Proteome of human OE33 oesophageal adenocarcinoma cells in culture (rows 1–458 of 3669)

OE33 is a human cell line established from an oesophageal adenocarcinoma, the cancer that can arise from Barrett's oesophagus. The cells were grown in RPMI with fetal bovine serum and exposed for 48 hours to albumin alone or to albumin carrying palmitate or oleate. This page pools those conditions to describe the overall protein content of the line.

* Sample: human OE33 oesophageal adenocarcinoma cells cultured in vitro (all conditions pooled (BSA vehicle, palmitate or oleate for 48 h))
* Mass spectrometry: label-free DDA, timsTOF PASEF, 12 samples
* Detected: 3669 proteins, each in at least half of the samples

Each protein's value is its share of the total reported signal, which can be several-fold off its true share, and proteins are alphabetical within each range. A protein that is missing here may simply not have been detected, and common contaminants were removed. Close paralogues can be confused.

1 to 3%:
symbol,protein
ACTB,"Actin, cytoplasmic 1"
H2AC7,Histone H2A type 1-D
H3C15,Histone H3.2
H4C1,Histone H4
KRT19,"Keratin, type I cytoskeletal 19"

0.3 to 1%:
gene,protein_name
ACTA1/ACTC1/ACTG2/…,"Actin, alpha skeletal muscle"
ALDOA,Fructose-bisphosphate aldolase A
ANXA2/ANXA2P2,Annexin A2
CFL1,Cofilin-1
EEF1A1/EEF1A1P5,Elongation factor 1-alpha 1
EEF2,Elongation factor 2
EIF1,Eukaryotic translation initiation factor 1
GAPDH,Glyceraldehyde-3-phosphate dehydrogenase
HMGA1,High mobility group protein HMG-I/HMG-Y
HNRNPA1/HNRNPA1L2,Heterogeneous nuclear ribonucleoprotein A1
HNRNPF,Heterogeneous nuclear ribonucleoprotein F
HSP90AA1,Heat shock protein HSP 90-alpha
HSP90AB1,Heat shock protein HSP 90-beta
HSP90AB2P,Putative heat shock protein HSP 90-beta 2
HSPA1B/HSPA1A,Heat shock 70 kDa protein 1B
HSPA8,Heat shock cognate 71 kDa protein
HSPD1,"60 kDa heat shock protein, mitochondrial"
HSPE1,"10 kDa heat shock protein, mitochondrial"
KRT7,"Keratin, type II cytoskeletal 7"
KRT8,"Keratin, type II cytoskeletal 8"
MDH2,"Malate dehydrogenase, mitochondrial"
NPM1,Nucleophosmin
PGK1,Phosphoglycerate kinase 1
PKM,Pyruvate kinase PKM
PPA1,Inorganic pyrophosphatase
PPIA,Peptidyl-prolyl cis-trans isomerase A
PRDX6,Peroxiredoxin-6
PRKCD,Protein kinase C delta type
RPSA,Small ribosomal subunit protein uS2
S100A10,Protein S100-A10
S100A6,Protein S100-A6
TMSB10,Thymosin beta-10
TMSB4X,Thymosin beta-4
TUBA1B,Tubulin alpha-1B chain
TUBB4B,Tubulin beta-4B chain
YWHAB,14-3-3 protein beta/alpha

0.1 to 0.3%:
gene,protein
ABRACL,Costars family protein ABRACL
ACTN4,Alpha-actinin-4
AGR2,Anterior gradient protein 2 homolog
ALDH1A3,Retinaldehyde dehydrogenase 3
ANXA1,Annexin A1
ANXA3,Annexin A3
ARF1/ARF3,ADP-ribosylation factor 1
ATAD2B,ATPase family AAA domain-containing protein 2B
ATP6V1E1/ATP6V1E2,V-type proton ATPase subunit E 1
C1QBP,"Complement component 1 Q subcomponent-binding protein, mitochondrial"
CACYBP,Calcyclin-binding protein
CALM3/CALM2/CALM1,Calmodulin-3
CALR,Calreticulin
CBX3,Chromobox protein homolog 3
CCT2,T-complex protein 1 subunit beta
CCT3,T-complex protein 1 subunit gamma
CCT4,T-complex protein 1 subunit delta
CCT6A,T-complex protein 1 subunit zeta
CLIC1,Chloride intracellular channel protein 1
CLTC,Clathrin heavy chain 1
COMT,Catechol O-methyltransferase
CRABP2,Cellular retinoic acid-binding protein 2
CRIP1,Cysteine-rich protein 1
CTNNA1,Catenin alpha-1
CYCS,Cytochrome c
DBI,Acyl-CoA-binding protein
DDX39B,Spliceosome RNA helicase DDX39B
DLD,"Dihydrolipoyl dehydrogenase, mitochondrial"
DSTN,Destrin
EEF1B2,Elongation factor 1-beta
EEF1D,Elongation factor 1-delta
EEF1G,Elongation factor 1-gamma
EIF4A1,Eukaryotic initiation factor 4A-I
ENO1,Alpha-enolase
EZR,Ezrin
G6PD,Glucose-6-phosphate 1-dehydrogenase
GEMIN5,Gem-associated protein 5
GNB2,Guanine nucleotide-binding protein G(I)/G(S)/G(T) subunit beta-2
GPI,Glucose-6-phosphate isomerase
GSTP1,Glutathione S-transferase P
H1-2,Histone H1.2
H2AZ2/H2AZ1,Histone H2A.V
H2BC13/H2BC14/H2BC15/…,Histone H2B type 1-L
H3-7,Histone H3-7
HDGF,Hepatoma-derived growth factor
HMGB1,High mobility group protein B1
HNRNPA2B1,Heterogeneous nuclear ribonucleoproteins A2/B1
HNRNPA3,Heterogeneous nuclear ribonucleoprotein A3
HNRNPD,Heterogeneous nuclear ribonucleoprotein D0
HNRNPK,Heterogeneous nuclear ribonucleoprotein K
HNRNPL,Heterogeneous nuclear ribonucleoprotein L
HNRNPU,Heterogeneous nuclear ribonucleoprotein U
HSP90B1,Endoplasmin
HSPA5,Endoplasmic reticulum chaperone BiP
HSPA9,"Stress-70 protein, mitochondrial"
HSPB1,Heat shock protein beta-1
HSPH1,Heat shock protein 105 kDa
IDH1,Isocitrate dehydrogenase [NADP] cytoplasmic
KIAA1671,Uncharacterized protein KIAA1671
KIF18A,Kinesin-like protein KIF18A
LDHA,L-lactate dehydrogenase A chain
LDHB,L-lactate dehydrogenase B chain
LMNA,Prelamin-A/C
MCM6,DNA replication licensing factor MCM6
MIF,Macrophage migration inhibitory factor
MYH9,Myosin-9
MYL12B/MYL12A,Myosin regulatory light chain 12B
NACA,Nascent polypeptide-associated complex subunit alpha
NCL,Nucleolin
NDUFAB1,"Acyl carrier protein, mitochondrial"
NME2,Nucleoside diphosphate kinase B
OGFR,Opioid growth factor receptor
P4HB,Protein disulfide-isomerase
PDIA3,Protein disulfide-isomerase A3
PDIA6,Protein disulfide-isomerase A6
PFKP,"ATP-dependent 6-phosphofructokinase, platelet type"
PHB2,Prohibitin-2
PLEC,Plectin
PPP2CA/PPP2CB,Serine/threonine-protein phosphatase 2A catalytic subunit alpha isoform
PRDX1,Peroxiredoxin-1
PRPF19,Pre-mRNA-processing factor 19
PSMB3,Proteasome subunit beta type-3
PTGES3,Prostaglandin E synthase 3
PTMA,Prothymosin alpha
PYGB,"Glycogen phosphorylase, brain form"
RACK1,Small ribosomal subunit protein RACK1
RIC8A,Chaperone Ric-8A
RPL11,Large ribosomal subunit protein uL5
RPL15,Large ribosomal subunit protein eL15
RPL17,Large ribosomal subunit protein uL22
RPL18,Large ribosomal subunit protein eL18
RPL28,Large ribosomal subunit protein eL28
RPL30,Large ribosomal subunit protein eL30
RPL32,Large ribosomal subunit protein eL32
RPL38,Large ribosomal subunit protein eL38
RPL4,Large ribosomal subunit protein uL4
RPL6,Large ribosomal subunit protein eL6
RPL7,Large ribosomal subunit protein uL30
RPL7A,Large ribosomal subunit protein eL8
RPL8,Large ribosomal subunit protein uL2
RPLP0,Large ribosomal subunit protein uL10
RPLP2,Large ribosomal subunit protein P2
RPN1,Dolichyl-diphosphooligosaccharide--protein glycosyltransferase subunit 1
RPS11,Small ribosomal subunit protein uS17
RPS12,Small ribosomal subunit protein eS12
RPS13,Small ribosomal subunit protein uS15
RPS15A,Small ribosomal subunit protein uS8
RPS18,Small ribosomal subunit protein uS13
RPS3A,Small ribosomal subunit protein eS1
RPS7,Small ribosomal subunit protein eS7
SERPINH1,Serpin H1
SFN,14-3-3 protein sigma
SLC25A6,ADP/ATP translocase 3
SOD1,Superoxide dismutase [Cu-Zn]
SRSF2,Serine/arginine-rich splicing factor 2
STIP1,Stress-induced-phosphoprotein 1
STOML2,"Stomatin-like protein 2, mitochondrial"
TCP1,T-complex protein 1 subunit alpha
TKT,Transketolase
TPI1,Triosephosphate isomerase
TPT1,Translationally-controlled tumor protein
TRAM1,Translocating chain-associated membrane protein 1
TUBB,Tubulin beta chain
VCP,Transitional endoplasmic reticulum ATPase
XRCC6,X-ray repair cross-complementing protein 6
YWHAE,14-3-3 protein epsilon
YWHAH,14-3-3 protein eta
YWHAZ,14-3-3 protein zeta/delta

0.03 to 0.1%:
symbol,protein
ABCF1,ATP-binding cassette sub-family F member 1
ACACA,Acetyl-CoA carboxylase 1
ACAT2,"Acetyl-CoA acetyltransferase, cytosolic"
ACSL5,Long-chain-fatty-acid--CoA ligase 5
ACTR3,Actin-related protein 3
AHCY,Adenosylhomocysteinase
AHNAK,Neuroblast differentiation-associated protein AHNAK
AKR1B1,Aldo-keto reductase family 1 member B1
ALDH18A1,Delta-1-pyrroline-5-carboxylate synthase
ALYREF,THO complex subunit 4
ANXA10,Annexin A10
ANXA11,Annexin A11
ANXA4,Annexin A4
ANXA5,Annexin A5
APEX1,DNA repair nuclease/redox regulator APEX1
ARF6,ADP-ribosylation factor 6
ARFGEF2,Brefeldin A-inhibited guanine nucleotide-exchange protein 2
ARHGAP17,Rho GTPase-activating protein 17
ARHGDIA,Rho GDP-dissociation inhibitor 1
ARPC1B,Actin-related protein 2/3 complex subunit 1B
ARPC2,Actin-related protein 2/3 complex subunit 2
ARPC4,Actin-related protein 2/3 complex subunit 4
ASPH,Aspartyl/asparaginyl beta-hydroxylase
ATIC,Bifunctional purine biosynthesis protein ATIC
ATP5F1B,"ATP synthase F(1) complex subunit beta, mitochondrial"
B2M,Beta-2-microglobulin
BANF1,Barrier-to-autointegration factor
BCAP31,B-cell receptor-associated protein 31
BCCIP,BRCA2 and CDKN1A-interacting protein
BOLA2,BolA-like protein 2
CALU,Calumenin
CAND1,Cullin-associated NEDD8-dissociated protein 1
CANX,Calnexin
CAPNS1,Calpain small subunit 1
CAPRIN1,Caprin-1
CAPZA2,F-actin-capping protein subunit alpha-2
CARHSP1,Calcium-regulated heat-stable protein 1
CCT5,T-complex protein 1 subunit epsilon
CCT8,T-complex protein 1 subunit theta
CD59,CD59 glycoprotein
CDC37,Hsp90 co-chaperone Cdc37
COPA,Coatomer subunit alpha
COX17,Cytochrome c oxidase copper chaperone
COX5B,"Cytochrome c oxidase subunit 5B, mitochondrial"
CSE1L,Exportin-2
CTNND1,Catenin delta-1
CTSC,Dipeptidyl peptidase 1
CTSD,Cathepsin D
CTTN,Src substrate cortactin
CYB5B,Cytochrome b5 type B
DDX17,Probable ATP-dependent RNA helicase DDX17
DDX21,Nucleolar RNA helicase 2
DDX3X,ATP-dependent RNA helicase DDX3X
DHRS9,Dehydrogenase/reductase SDR family member 9
DHX9,ATP-dependent RNA helicase A
DNAJA2,DnaJ homolog subfamily A member 2
DNAJB1,DnaJ homolog subfamily B member 1
DYNC1H1,Cytoplasmic dynein 1 heavy chain 1
ECHS1,"Enoyl-CoA hydratase, mitochondrial"
EFHD2,EF-hand domain-containing protein D2
EIF2S1,Eukaryotic translation initiation factor 2 subunit 1
EIF2S3/EIF2S3B,Eukaryotic translation initiation factor 2 subunit 3
EIF3M,Eukaryotic translation initiation factor 3 subunit M
EIF4B,Eukaryotic translation initiation factor 4B
EIF4G1,Eukaryotic translation initiation factor 4 gamma 1
EIF4H,Eukaryotic translation initiation factor 4H
EIF5,Eukaryotic translation initiation factor 5
EIF5A/EIF5AL1,Eukaryotic translation initiation factor 5A-1
EIF6,Eukaryotic translation initiation factor 6
ENPP4,Bis(5'-adenosyl)-triphosphatase ENPP4
EPB41L1,Band 4.1-like protein 1
ERO1A,ERO1-like protein alpha
FASN,Fatty acid synthase
FH,"Fumarate hydratase, mitochondrial"
FKBP10,Peptidyl-prolyl cis-trans isomerase FKBP10
FKBP1A,Peptidyl-prolyl cis-trans isomerase FKBP1A
FKBP4,Peptidyl-prolyl cis-trans isomerase FKBP4
FLNA,Filamin-A
FLNB,Filamin-B
FSCN1,Fascin
FUBP1,Far upstream element-binding protein 1
G3BP1,Ras GTPase-activating protein-binding protein 1
GANAB,Neutral alpha-glucosidase AB
GDI2,Rab GDP dissociation inhibitor beta
GIPC2,PDZ domain-containing protein GIPC2
GLO1,Lactoylglutathione lyase
GLUD1/GLUD2,"Glutamate dehydrogenase 1, mitochondrial"
GNB1,Guanine nucleotide-binding protein G(I)/G(S)/G(T) subunit beta-1
GOT1,"Aspartate aminotransferase, cytoplasmic"
GPD2,"Glycerol-3-phosphate dehydrogenase, mitochondrial"
GRB7,Growth factor receptor-bound protein 7
GSPT1,Eukaryotic peptide chain release factor GTP-binding subunit ERF3A
GSR,"Glutathione reductase, mitochondrial"
H1-0,Histone H1.0
H1-5,Histone H1.5
HACD3,Very-long-chain (3R)-3-hydroxyacyl-CoA dehydratase 3
HDLBP,Vigilin
HINT1,Adenosine 5'-monophosphoramidase HINT1
HLA-A,"HLA class I histocompatibility antigen, A alpha chain"
HMOX2,Heme oxygenase 2
HNRNPA0,Heterogeneous nuclear ribonucleoprotein A0
HNRNPAB,Heterogeneous nuclear ribonucleoprotein A/B
HNRNPC,Heterogeneous nuclear ribonucleoproteins C1/C2
HNRNPH1,Heterogeneous nuclear ribonucleoprotein H
HNRNPM,Heterogeneous nuclear ribonucleoprotein M
HPRT1,Hypoxanthine-guanine phosphoribosyltransferase
HSD17B12,Very-long-chain 3-oxoacyl-CoA reductase
HSPA4,Heat shock 70 kDa protein 4
IFI35,Interferon-induced 35 kDa protein
ILF2,Interleukin enhancer-binding factor 2
IMPDH2,Inosine-5'-monophosphate dehydrogenase 2
IPO7,Importin-7
JPT1,Jupiter microtubule associated homolog 1
JUP,Junction plakoglobin
KHDRBS1,"KH domain-containing, RNA-binding, signal transduction-associated protein 1"
KIF4A/KIF4B,Chromosome-associated kinesin KIF4A
KPNB1,Importin subunit beta-1
LAD1,Ladinin-1
LASP1,LIM and SH3 domain protein 1
LGALS3,Galectin-3
LMNB1,Lamin-B1
LRPPRC,"Leucine-rich PPR motif-containing protein, mitochondrial"
LRRC59,Leucine-rich repeat-containing protein 59
LSM8,U6 snRNA-associated Sm-like protein LSm8
LTA4H,Leukotriene A-4 hydrolase
MACROH2A1,Core histone macro-H2A.1
MAPRE1,Microtubule-associated protein RP/EB family member 1
MARCKS,Myristoylated alanine-rich C-kinase substrate
MATR3,Matrin-3
MDH1,"Malate dehydrogenase, cytoplasmic"
MET,Hepatocyte growth factor receptor
MRTO4,mRNA turnover protein 4 homolog
MTPN,Myotrophin
MVP,Major vault protein
MYDGF,Myeloid-derived growth factor
MYL1/MYL3,"Myosin light chain 1/3, skeletal muscle isoform"
MYOF,Myoferlin
NAMPT,Nicotinamide phosphoribosyltransferase
NAP1L1,Nucleosome assembly protein 1-like 1
NAP1L4,Nucleosome assembly protein 1-like 4
NOL8,Nucleolar protein 8
NOLC1,Nucleolar and coiled-body phosphoprotein 1
NSUN2,RNA cytosine C(5)-methyltransferase NSUN2
NT5C2,Cytosolic purine 5'-nucleotidase
NUDCD1,NudC domain-containing protein 1
NUMA1,Nuclear mitotic apparatus protein 1
OCIAD2,OCIA domain-containing protein 2
OLA1,Obg-like ATPase 1
OSBPL3,Oxysterol-binding protein-related protein 3
OTUB1,Ubiquitin thioesterase OTUB1
PA2G4,Proliferation-associated protein 2G4
PABPC1/PABPC3,Polyadenylate-binding protein 1
PAK2,Serine/threonine-protein kinase PAK 2
PARK7,Parkinson disease protein 7
PC,"Pyruvate carboxylase, mitochondrial"
PCBP1,Poly(rC)-binding protein 1
PCNA,Proliferating cell nuclear antigen
PDCD5,Programmed cell death protein 5
PDIA4,Protein disulfide-isomerase A4
PDLIM1,PDZ and LIM domain protein 1
PEBP1,Phosphatidylethanolamine-binding protein 1
PFN1,Profilin-1
PGAM1,Phosphoglycerate mutase 1
PGD,"6-phosphogluconate dehydrogenase, decarboxylating"
PHB1,Prohibitin 1
PLIN3,Perilipin-3
PLOD3,Multifunctional procollagen lysine hydroxylase and glycosyltransferase LH3
PLS3,Plastin-3
PMPCB,Mitochondrial-processing peptidase subunit beta
PNP,Purine nucleoside phosphorylase
PON2,Serum paraoxonase/arylesterase 2
PPP1CA,Serine/threonine-protein phosphatase PP1-alpha catalytic subunit
PRDX2,Peroxiredoxin-2
PRDX3,"Thioredoxin-dependent peroxide reductase, mitochondrial"
PRDX5,"Peroxiredoxin-5, mitochondrial"
PRKDC,DNA-dependent protein kinase catalytic subunit
PSMA1,Proteasome subunit alpha type-1
PSMA5,Proteasome subunit alpha type-5
PSMA6,Proteasome subunit alpha type-6
PSMA7,Proteasome subunit alpha type-7
PSMB7,Proteasome subunit beta type-7
PSMB8,Proteasome subunit beta type-8
PSMC3,26S proteasome regulatory subunit 6A
PSMD2,26S proteasome non-ATPase regulatory subunit 2
PSMD5,26S proteasome non-ATPase regulatory subunit 5
PSME2,Proteasome activator complex subunit 2
PSME3,Proteasome activator complex subunit 3
PTBP1,Polypyrimidine tract-binding protein 1
PTER,N-acetyltaurine hydrolase
PUF60,Poly(U)-binding-splicing factor PUF60
RAB10,Ras-related protein Rab-10
RAB11B/RAB11A,Ras-related protein Rab-11B
RAB7A,Ras-related protein Rab-7a
RAN,GTP-binding nuclear protein Ran
RANBP1,Ran-specific GTPase-activating protein
RANGAP1,Ran GTPase-activating protein 1
RBBP4,Histone-binding protein RBBP4
RBBP7,Histone-binding protein RBBP7
RBMX,"RNA-binding motif protein, X chromosome"
RBP1,Retinol-binding protein 1
RCN1,Reticulocalbin-1
RNH1,Ribonuclease inhibitor
RPL10,Large ribosomal subunit protein uL16
RPL10A,Large ribosomal subunit protein uL1
RPL14,Large ribosomal subunit protein eL14
RPL21,Large ribosomal subunit protein eL21
RPL23,Large ribosomal subunit protein uL14
RPL26,Large ribosomal subunit protein uL24
RPL27,Large ribosomal subunit protein eL27
RPL3,Large ribosomal subunit protein uL3
RPL5,Large ribosomal subunit protein uL18
RPL9,Large ribosomal subunit protein uL6
RPLP1,Large ribosomal subunit protein P1
RPN2,Dolichyl-diphosphooligosaccharide--protein glycosyltransferase subunit 2
RPRD1B,Regulation of nuclear pre-mRNA domain-containing protein 1B
RPRD2,Regulation of nuclear pre-mRNA domain-containing protein 2
RPS10,Small ribosomal subunit protein eS10
RPS14,Small ribosomal subunit protein uS11
RPS15,Small ribosomal subunit protein uS19
RPS16,Small ribosomal subunit protein uS9
RPS17,Small ribosomal subunit protein eS17
RPS19,Small ribosomal subunit protein eS19
RPS2,Small ribosomal subunit protein uS5
RPS20,Small ribosomal subunit protein uS10
RPS24,Small ribosomal subunit protein eS24
RPS27,Small ribosomal subunit protein eS27
RPS27A,Ubiquitin-ribosomal protein eS31 fusion protein
RPS8,Small ribosomal subunit protein eS8
RPS9,Small ribosomal subunit protein uS4
RTN3,Reticulon-3
RTN4,Reticulon-4
RUVBL1,RuvB-like 1
S100A11,Protein S100-A11
S100P,Protein S100-P
SEPTIN11/SEPTIN6,Septin-11
SEPTIN2,Septin-2
SERBP1,SERPINE1 mRNA-binding protein 1
SERPINB1,Leukocyte elastase inhibitor
SERPINB5,Serpin B5
SET,Protein SET
SF1,Splicing factor 1
SF3A3,Splicing factor 3A subunit 3
SFPQ,"Splicing factor, proline- and glutamine-rich"
SLC25A11,Mitochondrial 2-oxoglutarate/malate carrier protein
SLC25A24,Mitochondrial adenyl nucleotide antiporter SLC25A24
SLIRP,"SRA stem-loop-interacting RNA-binding protein, mitochondrial"
SMC2,Structural maintenance of chromosomes protein 2
SMC3,Structural maintenance of chromosomes protein 3
SNRPB/SNRPN,Small nuclear ribonucleoprotein-associated proteins B and B'
SNRPD1,Small nuclear ribonucleoprotein Sm D1
SNRPF,Small nuclear ribonucleoprotein F
SPTAN1,"Spectrin alpha chain, non-erythrocytic 1"
SPTBN1,"Spectrin beta chain, non-erythrocytic 1"
SQOR,"Sulfide:quinone oxidoreductase, mitochondrial"
SRP14,Signal recognition particle 14 kDa protein
SRP68,Signal recognition particle subunit SRP68
SRSF1,Serine/arginine-rich splicing factor 1
SRSF3,Serine/arginine-rich splicing factor 3
SSB,Lupus La protein
ST13/ST13P4,Hsc70-interacting protein
STAM2,Signal transducing adapter molecule 2
SUMO2,Small ubiquitin-related modifier 2
SYNCRIP,Heterogeneous nuclear ribonucleoprotein Q
TBCA,Tubulin-specific chaperone A
TES,Testin
TMED10,Transmembrane emp24 domain-containing protein 10
TMPO,"Lamina-associated polypeptide 2, isoform alpha"
TNFSF13B,Tumor necrosis factor ligand superfamily member 13B
TOP1,DNA topoisomerase 1
TOP2A,DNA topoisomerase 2-alpha
TPM3,Tropomyosin alpha-3 chain
TPM4,Tropomyosin alpha-4 chain
TTLL12,Tubulin--tyrosine ligase-like protein 12
TUBB8,Tubulin beta-8 chain
TUFM,"Elongation factor Tu, mitochondrial"
TXN,Thioredoxin
TXNDC5,Thioredoxin domain-containing protein 5
UBA1,Ubiquitin-like modifier-activating enzyme 1
UGDH,UDP-glucose 6-dehydrogenase
UQCRC1,"Cytochrome b-c1 complex subunit 1, mitochondrial"
UQCRH,"Cytochrome b-c1 complex subunit 6, mitochondrial"
VAPB,Vesicle-associated membrane protein-associated protein B/C
VDAC1,Non-selective voltage-gated ion channel VDAC1
VDAC2,Non-selective voltage-gated ion channel VDAC2
VPS35,Vacuolar protein sorting-associated protein 35
YBX1,Y-box-binding protein 1
YBX3,Y-box-binding protein 3
YWHAG,14-3-3 protein gamma
ZNF185,Zinc finger protein 185

Keratins 19, 8 and 7 sit among the most abundant proteins, fitting the simple glandular epithelial origin of an adenocarcinoma. Histones, nucleophosmin and HMGA1 also rank highly, as expected for a rapidly dividing tumour line, alongside the usual glycolytic enzymes and heat shock chaperones.